Title: Gallus gallus ZADH2 Zinc binding alcohol dehydrogenase domain containing 2

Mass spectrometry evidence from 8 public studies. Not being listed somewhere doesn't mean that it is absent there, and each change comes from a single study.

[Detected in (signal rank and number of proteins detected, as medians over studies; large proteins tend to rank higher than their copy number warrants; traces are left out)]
chondrogenic micromass culture  no. 940 of 5900 (1 study)
midbrain  no. 1700 of 5800 (1 study)
liver  no. 1600 of 5300 (1 study)
bursa of Fabricius (Gallus gallus with Reticuloendotheliosis virus)  no. 1800 of 5600 (1 study)
DT40 cells  no. 2300 of 5100 (2 studies)
brain  no. 2600 of 6300 (1 study)

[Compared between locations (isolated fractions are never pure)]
migrasomes (trypsin) vs cell body, in Gallus gallus embryo cells: 3-fold higher (n=2)